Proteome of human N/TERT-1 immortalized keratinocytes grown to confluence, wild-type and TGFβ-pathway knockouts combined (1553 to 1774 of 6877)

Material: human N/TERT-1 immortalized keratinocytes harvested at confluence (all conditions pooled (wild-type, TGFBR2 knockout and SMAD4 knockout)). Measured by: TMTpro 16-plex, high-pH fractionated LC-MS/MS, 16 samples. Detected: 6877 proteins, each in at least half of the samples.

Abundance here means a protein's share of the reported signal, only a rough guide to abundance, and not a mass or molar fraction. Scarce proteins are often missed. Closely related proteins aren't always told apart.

- CSNK2A1 (Casein kinase II subunit alpha) [P68400]: 0.011%
- MYO5A (Unconventional myosin-Va) [Q9Y4I1]: 0.011%
- CAPN1 (Calpain-1 catalytic subunit) [P07384]: 0.011%
- LSM7 (U6 snRNA-associated Sm-like protein LSm7) [Q9UK45]: 0.011%
- ISCU (Iron-sulfur cluster assembly enzyme ISCU) [Q9H1K1]: 0.011%
- DCAF13 (DDB1- and CUL4-associated factor 13) [Q9NV06]: 0.011%
- NOL10 (Nucleolar protein 10) [Q9BSC4]: 0.011%
- HACD2 (Very-long-chain (3R)-3-hydroxyacyl-CoA dehydratase 2) [Q6Y1H2]: 0.011%
- YWHAB (14-3-3 protein beta/alpha) [P31946]: 0.011%
- NIP7 (60S ribosome subunit biogenesis protein NIP7 homolog) [Q9Y221]: 0.011%
- NLN (Neurolysin, mitochondrial) [Q9BYT8]: 0.011%
- SNRPG (Small nuclear ribonucleoprotein G) [P62308]: 0.011%
- CDH13 (Cadherin-13) [P55290]: 0.011%
- RRP9 (U3 small nucleolar RNA-interacting protein 2) [O43818]: 0.011%
- ANKFY1 (Rabankyrin-5) [Q9P2R3]: 0.011%
- YWHAQ (14-3-3 protein theta) [P27348]: 0.011%
- AAAS (Aladin) [Q9NRG9]: 0.011%
- TMEM87A (Transmembrane protein 87A) [Q8NBN3]: 0.011%
- AATF (Protein AATF) [Q9NY61]: 0.011%
- RP2 (Protein XRP2) [O75695]: 0.011%
- EOGT (EGF domain-specific O-linked N-acetylglucosamine transferase) [Q5NDL2]: 0.011%
- PRPF38A (Pre-mRNA-splicing factor 38A) [Q8NAV1]: 0.011%
- PIGK (GPI-anchor transamidase) [Q92643]: 0.011%
- ARGLU1 (Arginine and glutamate-rich protein 1) [Q9NWB6]: 0.011%
- IPO5 (Importin-5) [O00410]: 0.011%
- MTHFD2 (Bifunctional methylenetetrahydrofolate dehydrogenase/cyclohydrolase, mitochondrial) [P13995]: 0.011%
- TARS2 (Threonine--tRNA ligase, mitochondrial) [Q9BW92]: 0.011%
- METAP1 (Methionine aminopeptidase 1) [P53582]: 0.011%
- PLCB3 (1-phosphatidylinositol 4,5-bisphosphate phosphodiesterase beta-3) [Q01970]: 0.011%
- CD151 (CD151 antigen) [P48509]: 0.011%
- MDC1 (Mediator of DNA damage checkpoint protein 1) [Q14676]: 0.011%
- MRPL40 (Large ribosomal subunit protein mL40) [Q9NQ50]: 0.011%
- CAPZA2 (F-actin-capping protein subunit alpha-2) [P47755]: 0.011%
- ERGIC1 (Endoplasmic reticulum-Golgi intermediate compartment protein 1) [Q969X5]: 0.011%
- NFU1 (NFU1 iron-sulfur cluster scaffold homolog, mitochondrial) [Q9UMS0]: 0.011%
- RNF213 (E3 ubiquitin-protein ligase RNF213) [Q63HN8]: 0.011%
- MRPL16 (Large ribosomal subunit protein uL16m) [Q9NX20]: 0.011%
- COX6B1 (Cytochrome c oxidase subunit 6B1) [P14854]: 0.011%
- BUB3 (Mitotic checkpoint protein BUB3) [O43684]: 0.011%
- JUNB (Transcription factor JunB) [P17275]: 0.011%
- KRI1 (Protein KRI1 homolog) [Q8N9T8]: 0.011%
- FAS (Tumor necrosis factor receptor superfamily member 6) [P25445]: 0.011%
- RPS27 (Small ribosomal subunit protein eS27) [P42677]: 0.011%
- DNAJA3 (DnaJ homolog subfamily A member 3, mitochondrial) [Q96EY1]: 0.011%
- GALNT1 (Polypeptide N-acetylgalactosaminyltransferase 1) [Q10472]: 0.011%
- EMC3 (ER membrane protein complex subunit 3) [Q9P0I2]: 0.011%
- SMC2 (Structural maintenance of chromosomes protein 2) [O95347]: 0.011%
- PTPRK (Receptor-type tyrosine-protein phosphatase kappa) [Q15262]: 0.011%
- SPARC (SPARC) [P09486]: 0.011%
- AKAP1 (A-kinase anchor protein 1, mitochondrial) [Q92667]: 0.011%
- ACOT13 (Acyl-coenzyme A thioesterase 13) [Q9NPJ3]: 0.011%
- STRAP (Serine-threonine kinase receptor-associated protein) [Q9Y3F4]: 0.011%
- GATD3B (Glutamine amidotransferase-like class 1 domain-containing protein 3B, mitochondrial) [A0A0B4J2D5]: 0.011%
- SOD2 (Superoxide dismutase [Mn], mitochondrial) [P04179]: 0.011%
- PSMB3 (Proteasome subunit beta type-3) [P49720]: 0.011%
- GSTP1 (Glutathione S-transferase P) [P09211]: 0.011%
- MTX2 (Metaxin-2) [O75431]: 0.011%
- MRPL9 (Large ribosomal subunit protein bL9m) [Q9BYD2]: 0.011%
- NECTIN1 (Nectin-1) [Q15223]: 0.011%
- DHTKD1 (2-oxoadipate dehydrogenase complex component E1) [Q96HY7]: 0.011%
- SEL1L (Protein sel-1 homolog 1) [Q9UBV2]: 0.011%
- LCLAT1 (Lysocardiolipin acyltransferase 1) [Q6UWP7]: 0.011%
- NDUFAF1 (Complex I intermediate-associated protein 30, mitochondrial) [Q9Y375]: 0.011%
- SCAF11 (Protein SCAF11) [Q99590]: 0.011%
- SIPA1L1 (Signal-induced proliferation-associated 1-like protein 1) [O43166]: 0.011%
- SCAMP3 (Secretory carrier-associated membrane protein 3) [O14828]: 0.011%
- ECI2 (Enoyl-CoA delta isomerase 2) [O75521]: 0.011%
- MOV10 (Helicase MOV-10) [Q9HCE1]: 0.011%
- ABAT (4-aminobutyrate aminotransferase, mitochondrial) [P80404]: 0.011%
- EXOSC2 (Exosome complex component RRP4) [Q13868]: 0.011%
- RBM34 (RNA-binding protein 34) [P42696]: 0.011%
- RCL1 (RNA 3'-terminal phosphate cyclase-like protein) [Q9Y2P8]: 0.011%
- SNAP23 (Synaptosomal-associated protein 23) [O00161]: 0.011%
- LIN7C (Protein lin-7 homolog C) [Q9NUP9]: 0.011%
- RTN3 (Reticulon-3) [O95197]: 0.011%
- RCOR1 (REST corepressor 1) [Q9UKL0]: 0.011%
- PPP1R9B (Neurabin-2) [Q96SB3]: 0.011%
- GET3 (ATPase GET3) [O43681]: 0.011%
- AKAP17A (A-kinase anchor protein 17A) [Q02040]: 0.011%
- NCOA5 (Nuclear receptor coactivator 5) [Q9HCD5]: 0.011%
- CLCC1 (Chloride channel CLIC-like protein 1) [Q96S66]: 0.011%
- OGT (UDP-N-acetylglucosamine--peptide N-acetylglucosaminyltransferase 110 kDa subunit) [O15294]: 0.011%
- RNPS1 (RNA-binding protein with serine-rich domain 1) [Q15287]: 0.011%
- CYB5B (Cytochrome b5 type B) [O43169]: 0.011%
- KRT6B (Keratin, type II cytoskeletal 6B) [P04259]: 0.011%
- CLPP (ATP-dependent Clp protease proteolytic subunit, mitochondrial) [Q16740]: 0.011%
- NADK2 (NAD kinase 2, mitochondrial) [Q4G0N4]: 0.011%
- PPHLN1 (Periphilin-1) [Q8NEY8]: 0.011%
- ELMOD2 (ELMO domain-containing protein 2) [Q8IZ81]: 0.011%
- CWC22 (Pre-mRNA-splicing factor CWC22 homolog) [Q9HCG8]: 0.011%
- DNASE2 (Deoxyribonuclease-2-alpha) [O00115]: 0.011%
- PLAU (Urokinase-type plasminogen activator) [P00749]: 0.011%
- CCDC90B (Coiled-coil domain-containing protein 90B, mitochondrial) [Q9GZT6]: 0.011%
- MINPP1 (Multiple inositol polyphosphate phosphatase 1) [Q9UNW1]: 0.011%
- RHOG (Rho-related GTP-binding protein RhoG) [P84095]: 0.01%
- EIF4A2 (Eukaryotic initiation factor 4A-II) [Q14240]: 0.01%
- NASP (Nuclear autoantigenic sperm protein) [P49321]: 0.01%
- BAZ1A (Bromodomain adjacent to zinc finger domain protein 1A) [Q9NRL2]: 0.01%
- NOP16 (Nucleolar protein 16) [Q9Y3C1]: 0.01%
- KIDINS220 (Kinase D-interacting substrate of 220 kDa) [Q9ULH0]: 0.01%
- POLR1E (DNA-directed RNA polymerase I subunit RPA49) [Q9GZS1]: 0.01%
- BCS1L (Mitochondrial chaperone BCS1) [Q9Y276]: 0.01%
- PSMB1 (Proteasome subunit beta type-1) [P20618]: 0.01%
- MTCH1 (Mitochondrial carrier homolog 1) [Q9NZJ7]: 0.01%
- SARS2 (Serine--tRNA ligase, mitochondrial) [Q9NP81]: 0.01%
- MRPS31 (Small ribosomal subunit protein mS31) [Q92665]: 0.01%
- ARMC10 (Armadillo repeat-containing protein 10) [Q8N2F6]: 0.01%
- ARF5 (ADP-ribosylation factor 5) [P84085]: 0.01%
- RAB5C (Ras-related protein Rab-5C) [P51148]: 0.01%
- NIBAN2 (Protein Niban 2) [Q96TA1]: 0.01%
- HMGCR (3-hydroxy-3-methylglutaryl-coenzyme A reductase) [P04035]: 0.01%
- RDH14 (Retinol dehydrogenase 14) [Q9HBH5]: 0.01%
- NDUFA8 (NADH dehydrogenase [ubiquinone] 1 alpha subcomplex subunit 8) [P51970]: 0.01%
- ST14 (Suppressor of tumorigenicity 14 protein) [Q9Y5Y6]: 0.01%
- SMC6 (Structural maintenance of chromosomes protein 6) [Q96SB8]: 0.01%
- HUWE1 (E3 ubiquitin-protein ligase HUWE1) [Q7Z6Z7]: 0.01%
- MRPL13 (Large ribosomal subunit protein uL13m) [Q9BYD1]: 0.01%
- NUP88 (Nuclear pore complex protein Nup88) [Q99567]: 0.01%
- MPP7 (MAGUK p55 subfamily member 7) [Q5T2T1]: 0.01%
- MRPL41 (Large ribosomal subunit protein mL41) [Q8IXM3]: 0.01%
- SF3B6 (Splicing factor 3B subunit 6) [Q9Y3B4]: 0.01%
- MARS1 (Methionine--tRNA ligase, cytoplasmic) [P56192]: 0.01%
- MDH1 (Malate dehydrogenase, cytoplasmic) [P40925]: 0.01%
- ATP5ME (ATP synthase F(0) complex subunit e, mitochondrial) [P56385]: 0.01%
- TIMM9 (Mitochondrial import inner membrane translocase subunit Tim9) [Q9Y5J7]: 0.01%
- NDUFA7 (NADH dehydrogenase [ubiquinone] 1 alpha subcomplex subunit 7) [O95182]: 0.01%
- CD46 (Membrane cofactor protein) [P15529]: 0.01%
- AUP1 (Lipid droplet-regulating VLDL assembly factor AUP1) [Q9Y679]: 0.01%
- PBXIP1 (Pre-B-cell leukemia transcription factor-interacting protein 1) [Q96AQ6]: 0.01%
- NUP35 (Nucleoporin NUP35) [Q8NFH5]: 0.01%
- PRKACA (cAMP-dependent protein kinase catalytic subunit alpha) [P17612]: 0.01%
- RRP8 (Ribosomal RNA-processing protein 8) [O43159]: 0.01%
- VAMP7 (Vesicle-associated membrane protein 7) [P51809]: 0.01%
- TM9SF1 (Transmembrane 9 superfamily member 1) [O15321]: 0.01%
- CD47 (Leukocyte surface antigen CD47) [Q08722]: 0.01%
- VSNL1 (Visinin-like protein 1) [P62760]: 0.01%
- PCID2 (PCI domain-containing protein 2) [Q5JVF3]: 0.01%
- NT5DC3 (5'-nucleotidase domain-containing protein 3) [Q86UY8]: 0.01%
- SEC16A (Protein transport protein Sec16A) [O15027]: 0.01%
- RPL29 (Large ribosomal subunit protein eL29) [P47914]: 0.01%
- SLC44A2 (Choline transporter-like protein 2) [Q8IWA5]: 0.01%
- GPX8 (Probable glutathione peroxidase 8) [Q8TED1]: 0.01%
- APOOL (MICOS complex subunit MIC27) [Q6UXV4]: 0.01%
- NSUN2 (RNA cytosine C(5)-methyltransferase NSUN2) [Q08J23]: 0.01%
- FECH (Ferrochelatase, mitochondrial) [P22830]: 0.01%
- CDC37 (Hsp90 co-chaperone Cdc37) [Q16543]: 0.01%
- SEC31A (Protein transport protein Sec31A) [O94979]: 0.01%
- RPS4Y1 (Small ribosomal subunit protein eS4, Y isoform 1) [P22090]: 0.01%
- KPNA6 (Importin subunit alpha-7) [O60684]: 0.01%
- CNOT1 (CCR4-NOT transcription complex subunit 1) [A5YKK6]: 0.01%
- HIP1 (Huntingtin-interacting protein 1) [O00291]: 0.01%
- PRKAR2A (cAMP-dependent protein kinase type II-alpha regulatory subunit) [P13861]: 0.01%
- PUS1 (Pseudouridylate synthase 1 homolog) [Q9Y606]: 0.01%
- SH3BGRL3 (SH3 domain-binding glutamic acid-rich-like protein 3) [Q9H299]: 0.01%
- RER1 (Protein RER1) [O15258]: 0.01%
- MRPL3 (Large ribosomal subunit protein uL3m) [P09001]: 0.01%
- MAPK4 (Mitogen-activated protein kinase 4) [P31152]: 0.0099%
- GSN (Gelsolin) [P06396]: 0.0099%
- KYAT3 (Kynurenine--oxoglutarate transaminase 3) [Q6YP21]: 0.0099%
- ABCB10 (ATP-binding cassette sub-family B member 10, mitochondrial) [Q9NRK6]: 0.0099%
- PHLDB2 (Pleckstrin homology-like domain family B member 2) [Q86SQ0]: 0.0099%
- FARSB (Phenylalanine--tRNA ligase beta subunit) [Q9NSD9]: 0.0099%
- PANX1 (Pannexin-1) [Q96RD7]: 0.0099%
- MARK2 (Serine/threonine-protein kinase MARK2) [Q7KZI7]: 0.0099%
- RBM3 (RNA-binding protein 3) [P98179]: 0.0099%
- FAM162A (Protein FAM162A) [Q96A26]: 0.0099%
- POLDIP3 (Polymerase delta-interacting protein 3) [Q9BY77]: 0.0099%
- DDX31 (ATP-dependent DNA helicase DDX31) [Q9H8H2]: 0.0099%
- DAG1 (Dystroglycan 1) [Q14118]: 0.0099%
- IFITM3 (Interferon-induced transmembrane protein 3) [Q01628]: 0.0099%
- PPAN (Suppressor of SWI4 1 homolog) [Q9NQ55]: 0.0099%
- WTAP (Pre-mRNA-splicing regulator WTAP) [Q15007]: 0.0098%
- MRPL4 (Large ribosomal subunit protein uL4m) [Q9BYD3]: 0.0098%
- RBBP4 (Histone-binding protein RBBP4) [Q09028]: 0.0098%
- SF3B4 (Splicing factor 3B subunit 4) [Q15427]: 0.0098%
- H2BC26 (Histone H2B type 3-B) [Q8N257]: 0.0098%
- BNIP1 (Vesicle transport protein SEC20) [Q12981]: 0.0098%
- CSTF2 (Cleavage stimulation factor subunit 2) [P33240]: 0.0098%
- PSMB2 (Proteasome subunit beta type-2) [P49721]: 0.0098%
- MRPS17 (Small ribosomal subunit protein uS17m) [Q9Y2R5]: 0.0098%
- BMP1 (Bone morphogenetic protein 1) [P13497]: 0.0098%
- PIGT (GPI-anchor transamidase component PIGT) [Q969N2]: 0.0098%
- SPG7 (Mitochondrial inner membrane m-AAA protease component paraplegin) [Q9UQ90]: 0.0097%
- WDR11 (WD repeat-containing protein 11) [Q9BZH6]: 0.0097%
- DOCK7 (Dedicator of cytokinesis protein 7) [Q96N67]: 0.0097%
- TMEM126A (Transmembrane protein 126A) [Q9H061]: 0.0097%
- ABHD10 (Palmitoyl-protein thioesterase ABHD10, mitochondrial) [Q9NUJ1]: 0.0097%
- MCM3AP (Germinal-center associated nuclear protein) [O60318]: 0.0097%
- SLC1A4 (Neutral amino acid transporter A) [P43007]: 0.0097%
- RAD23B (UV excision repair protein RAD23 homolog B) [P54727]: 0.0097%
- LRRC8C (Volume-regulated anion channel subunit LRRC8C) [Q8TDW0]: 0.0097%
- EIF3J (Eukaryotic translation initiation factor 3 subunit J) [O75822]: 0.0097%
- MRPL18 (Large ribosomal subunit protein uL18m) [Q9H0U6]: 0.0097%
- PSMB5 (Proteasome subunit beta type-5) [P28074]: 0.0097%
- PRDX6 (Peroxiredoxin-6) [P30041]: 0.0097%
- SIRPA (Tyrosine-protein phosphatase non-receptor type substrate 1) [P78324]: 0.0097%
- COA7 (Cytochrome c oxidase assembly factor 7) [Q96BR5]: 0.0097%
- SLC25A10 (Mitochondrial dicarboxylate carrier) [Q9UBX3]: 0.0096%
- RAB3GAP2 (Rab3 GTPase-activating protein non-catalytic subunit) [Q9H2M9]: 0.0096%
- SDF2L1 (Stromal cell-derived factor 2-like protein 1) [Q9HCN8]: 0.0096%
- LAMTOR1 (Ragulator complex protein LAMTOR1) [Q6IAA8]: 0.0096%
- YARS1 (Tyrosine--tRNA ligase, cytoplasmic) [P54577]: 0.0096%
- B4GALT1 (Beta-1,4-galactosyltransferase 1) [P15291]: 0.0096%
- MRPL58 (Large ribosomal subunit protein mL62) [Q14197]: 0.0096%
- GOLGA3 (Golgin subfamily A member 3) [Q08378]: 0.0096%
- GHITM (Growth hormone-inducible transmembrane protein) [Q9H3K2]: 0.0096%
- IGSF3 (Immunoglobulin superfamily member 3) [O75054]: 0.0096%
- CDK9 (Cyclin-dependent kinase 9) [P50750]: 0.0096%
- FAHD2A (Oxaloacetate tautomerase FAHD2A, mitochondrial) [Q96GK7]: 0.0096%
- ANO10 (Anoctamin-10) [Q9NW15]: 0.0096%
- WLS (Protein wntless homolog) [Q5T9L3]: 0.0096%
- SLC9A1 (Sodium/hydrogen exchanger 1) [P19634]: 0.0096%
- RAB11FIP5 (Rab11 family-interacting protein 5) [Q9BXF6]: 0.0095%
- DOCK9 (Dedicator of cytokinesis protein 9) [Q9BZ29]: 0.0095%
- NUP58 (Nucleoporin p58/p45) [Q9BVL2]: 0.0095%
- DHX8 (ATP-dependent RNA helicase DHX8) [Q14562]: 0.0095%
- WDR82 (WD repeat-containing protein 82) [Q6UXN9]: 0.0095%
- MRPL43 (Large ribosomal subunit protein mL43) [Q8N983]: 0.0095%
- BCAS2 (Pre-mRNA-splicing factor SPF27) [O75934]: 0.0095%
- MEAK7 (MTOR-associated protein MEAK7) [Q6P9B6]: 0.0095%
- BDH1 (D-beta-hydroxybutyrate dehydrogenase, mitochondrial) [Q02338]: 0.0095%
- NEXN (Nexilin) [Q0ZGT2]: 0.0095%